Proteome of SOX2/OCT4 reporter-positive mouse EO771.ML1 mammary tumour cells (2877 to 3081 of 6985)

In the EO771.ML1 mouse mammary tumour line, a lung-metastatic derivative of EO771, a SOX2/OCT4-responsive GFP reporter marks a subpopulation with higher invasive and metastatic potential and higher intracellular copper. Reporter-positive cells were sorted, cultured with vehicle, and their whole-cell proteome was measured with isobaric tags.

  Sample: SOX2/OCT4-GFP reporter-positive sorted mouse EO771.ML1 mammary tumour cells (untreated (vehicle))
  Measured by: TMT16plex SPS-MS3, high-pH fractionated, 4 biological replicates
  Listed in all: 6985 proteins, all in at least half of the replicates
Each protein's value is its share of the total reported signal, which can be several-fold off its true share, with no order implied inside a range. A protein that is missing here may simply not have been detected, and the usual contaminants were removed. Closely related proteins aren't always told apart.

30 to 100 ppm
gene	protein_name
2310022A10Rik	Uncharacterized protein C19orf47 homolog
Acp6	Lysophosphatidic acid phosphatase type 6
Adat2	tRNA-specific adenosine deaminase 2
Afg3l1	Mitochondrial inner membrane m-AAA protease component AFG3L1
Akap2	A-kinase anchor protein 2
Alkbh8	tRNA (carboxymethyluridine(34)-5-O)-methyltransferase ALKBH8
Anapc2	MKIAA1406 protein
Ank	Progressive ankylosis
Anks1a	Ankyrin repeat and SAM domain-containing protein 1A
Ap3s2	Adaptor-related protein complex 3, sigma 2 subunit
Ap4e1	AP-4 complex subunit epsilon-1
Arhgap6	Rho GTPase-activating protein 6
Arl2	ADP-ribosylation factor-like protein 2
Arl8a	ADP-ribosylation factor-like protein 8A
Arnt	Aryl hydrocarbon receptor nuclear translocator
Ascc2	Activating signal cointegrator 1 complex subunit 2
Atp6v0a1	V-type proton ATPase subunit a
B2m	Beta-2-microglobulin
Bag5	BAG family molecular chaperone regulator 5
Banp	Protein BANP
Brca1	Breast cancer type 1 susceptibility protein homolog
Brms1l	Breast cancer metastasis-suppressor 1-like protein
Brox	BRO1 domain-containing protein BROX
Calm2	Calmodulin-2
Cbfb	Core-binding factor subunit beta
Ccdc124	Coiled-coil domain-containing protein 124
Ccdc9	Coiled-coil domain-containing protein 9
Ccdc90b	Coiled-coil domain-containing protein 90B, mitochondrial
Ccnb1	Cyclin N-terminal domain-containing protein
Ccnd1	Cyclin D1
Cdkal1	Threonylcarbamoyladenosine tRNA methylthiotransferase
Chek1	Serine/threonine-protein kinase Chk1
Clstn1	Calsyntenin-1
Coasy	Bifunctional coenzyme A synthase
Col18a1	Collagen alpha-1(XVIII) chain
Cox7c	Cytochrome c oxidase subunit 7C, mitochondrial
Cpne2	Copine-2
Cpox	Oxygen-dependent coproporphyrinogen-III oxidase, mitochondrial
Csk	Tyrosine-protein kinase CSK
Ctu2	Cytoplasmic tRNA 2-thiolation protein 2
Cyb5b	Cytochrome b5 heme-binding domain-containing protein
Dcaf1	DDB1- and CUL4-associated factor 1
Ddx52	Probable ATP-dependent RNA helicase DDX52
Ddx56	Probable ATP-dependent RNA helicase DDX56
Denr	Density-regulated protein
Dhps	Deoxyhypusine synthase
Diap2	MDia3 isoform
Dnajc17	DnaJ homolog subfamily C member 17
Dnajc19	Mitochondrial import inner membrane translocase subunit TIM14
Dpf2	Zinc finger protein ubi-d4
Dut	Deoxyuridine 5'-triphosphate nucleotidohydrolase
Dvl2	Segment polarity protein dishevelled homolog DVL-2
Echdc1	Ethylmalonyl-CoA decarboxylase
Eif1	Eukaryotic translation initiation factor 1
Eif1ax	Eukaryotic translation initiation factor 1A, X-chromosomal
Eloc	Elongin-C
Emd	Emerin
Eny2	Transcription and mRNA export factor ENY2
Exosc2	Exosome complex component RRP4
Exosc3	KH_dom_type_1 domain-containing protein
Fam98a	Protein FAM98A
Fez2	Fasciculation and elongation protein zeta-2
Fhip2a	FHF complex subunit HOOK interacting protein 2A
Gatb	Glutamyl-tRNA(Gln) amidotransferase subunit B, mitochondrial
Glmn	Glomulin
Glo1	Lactoylglutathione lyase
Gnptab	N-acetylglucosamine-1-phosphotransferase subunits alpha/beta
Golph3	Golgi phosphoprotein 3
Gorab	RAB6-interacting golgin
H2az2	Histone H2A.V
Haus3	HAUS augmin-like complex subunit 3
Hdac2	Histone deacetylase 2
Hdac3	Histone deacetylase 3
Hdac4	Histone deacetylase 4
Hexb	Beta-hexosaminidase subunit beta
Hn1l	Hematological and neurological expressed 1-like protein
Hp1bp3	Heterochromatin protein 1-binding protein 3
Hprt1	Hypoxanthine-guanine phosphoribosyltransferase
Hspa12b	Heat shock 70 kDa protein 12B
Ifi44	Interferon-induced protein 44
Ifitm2	Interferon-induced transmembrane protein 2
Irf7	Interferon regulatory factor 7
Isy1	Pre-mRNA-splicing factor ISY1 homolog
Itpr1	Inositol 1,4,5-trisphosphate-gated calcium channel ITPR1
Kifbp	KIF-binding protein
Lactb	Lactamase, beta
Lgals3bp	Galectin-3-binding protein
Lgals9	Galectin
Lims1	LIM and senescent cell antigen-like-containing domain protein
Lpcat3	Lysophospholipid acyltransferase 5
Lpin2	Phosphatidate phosphatase LPIN2
Lyn	Tyrosine-protein kinase
Map2k4	Protein kinase domain-containing protein
Mapk12	Mitogen-activated protein kinase 12
Mapkapk2	MK2 long isoform
Med1	Mediator of RNA polymerase II transcription subunit 1
Mfap1b	Microfibrillar-associated protein 1B
Mier1	Mesoderm induction early response protein 1
Mindy3	Ubiquitin carboxyl-terminal hydrolase MINDY-3
Mios	GATOR2 complex protein MIOS
Mllt10	MKIAA4140 protein
Mpp7	MAGUK p55 subfamily member 7
Mta3	Metastasis-associated protein MTA3
Nagk	N-acetylglucosamine kinase, isoform CRA_c
Nap1l4	Nap1l4 protein
Nbn	Nibrin
Ndufa2	NADH dehydrogenase [ubiquinone] 1 alpha subcomplex subunit 2
Ndufaf1	Complex I intermediate-associated protein 30, mitochondrial
Ndufs8	Uncharacterized protein
Nfx1	Transcriptional repressor NF-X1
Nubp1	Cytosolic Fe-S cluster assembly factor NUBP1
Nucks1	Nuclear ubiquitous casein and cyclin-dependent kinase substrate 1
Nudt9	ADP-ribose pyrophosphatase, mitochondrial
Numb	Protein numb homolog
Osbpl3	Oxysterol-binding protein
Otulin	Ubiquitin thioesterase otulin
Parp2	Poly [ADP-ribose] polymerase 2
Paxbp1	PAX3- and PAX7-binding protein 1
Pdcd5	Programmed cell death protein 5
Pelp1	Proline, glutamic acid and leucine rich protein 1
Pfdn5	Prefoldin subunit 5
Pgam5	Pgam5 protein
Pgrmc1	Cytochrome b5 heme-binding domain-containing protein
Phactr4	Phosphatase and actin regulator 4
Phf14	PHD finger protein 14
Pi4k2a	Phosphatidylinositol 4-kinase type 2-alpha
Pitpnm1	Membrane-associated phosphatidylinositol transfer protein 1
Plxnd1	MKIAA0620 protein
Polr2g	DNA-directed RNA polymerase II subunit RPB7
Polr3e	Uncharacterized protein
Pomp	Proteasome maturation protein
Pon2	Serum paraoxonase/arylesterase 2
Ppif	Peptidyl-prolyl cis-trans isomerase F, mitochondrial
Ppp4c	Serine/threonine-protein phosphatase 4 catalytic subunit
Prmt3	Protein arginine N-methyltransferase 3
Prpf39	Pre-mRNA-processing factor 39
Ptgr2	Prostaglandin reductase 2
Ptrh2	Peptidyl-tRNA hydrolase 2, mitochondrial
Pwp1	Periodic tryptophan protein 1 homolog
Pycr3	Pyrroline-5-carboxylate reductase 3
Qtrt2	Queuine tRNA-ribosyltransferase accessory subunit 2
Rab11a	RAB11a, member RAS oncogene family
Rab12	Ras-related protein Rab-12
Rab9a	Ras-related protein Rab-9A
Rabgef1	Rab5 GDP/GTP exchange factor
Rap1gap	Rap1 GTPase-activating protein 1
Rap2a	Ras-related protein Rap-2a
Rasa4	Ras GTPase-activating protein 4
Rbfox2	RNA binding protein fox-1 homolog 2
Rcn3	Reticulocalbin-3
Rcor1	REST corepressor 1
Rdh11	Retinol dehydrogenase 11
Rela	Transcription factor p65
Rhob	Rho-related GTP-binding protein RhoB
Rnps1	RNA/DNA-binding protein
Rp9	Retinitis pigmentosa 9 (Human)
Rpf1	Ribosome production factor 1
Rpusd2	Pseudouridylate synthase RPUSD2
S100a10	EF-hand domain-containing protein
Slc38a1	Sodium-coupled neutral amino acid symporter 1
Slc7a6	Y+L amino acid transporter 2
Slc7a6os	Probable RNA polymerase II nuclear localization protein SLC7A6OS
Smarcal1	SWI/SNF-related matrix-associated actin-dependent regulator of chromatin subfamily A-like protein 1
Smg5	Nonsense-mediated mRNA decay factor SMG5
Smg7	Nonsense-mediated mRNA decay factor SMG7
Snrnp40	U5 small nuclear ribonucleoprotein 40 kDa protein
Snu13	NHP2-like protein 1
Soat1	Sterol O-acyltransferase 1
Spryd7	SPRY domain-containing protein 7
Srp19	Signal recognition particle 19 kDa protein
Strn4	Striatin-4
Stx18	Syntaxin-18
Syn1	Synapsin-1
Taf6	Transcription initiation factor TFIID subunit 6
Tapbp	Tapasin
Tbc1d8b	Tbc1d8b protein
Tbce	Tubulin-specific chaperone E
Tcirg1	V-type proton ATPase subunit a
Tdp1	Tdp1 protein
Tdrd7	Tudor domain-containing protein 7
Timm13	Mitochondrial import inner membrane translocase subunit Tim13
Tmem43	Transmembrane protein 43
Tmx1	Thioredoxin-related transmembrane protein 1
Tnrc6a	Trinucleotide repeat-containing gene 6A protein
Tpd52	Tumor protein D52
Trim24	Transcription intermediary factor 1-alpha
Trim32	E3 ubiquitin-protein ligase TRIM32
Ttc33	Tetratricopeptide repeat protein 33
Tti2	TELO2-interacting protein 2
Ube2i	SUMO-conjugating enzyme UBC9
Ubfd1	Ubiquitin domain-containing protein UBFD1
Ubr3	E3 ubiquitin-protein ligase UBR3
Usp18	USP domain-containing protein
Vps18	Pep3_Vps18 domain-containing protein
Wdr11	Bromodomain and WD repeat domain containing 2, isoform CRA_a
Wdr18	WD repeat-containing protein 18
Wwp2	E3 ubiquitin-protein ligase
Wwtr1	WW domain-containing transcription regulator protein 1
Zc3h8	Zinc finger CCCH domain-containing protein 8
Zfp800	MCG12507, isoform CRA_a
Zfyve16	Zinc finger FYVE domain-containing protein 16
Zhx2	Uncharacterized protein
Zmat2	Zinc finger matrin-type protein 2
Zmiz1	Zinc finger MIZ domain-containing protein 1
Znf207	BUB3-interacting and GLEBS motif-containing protein ZNF207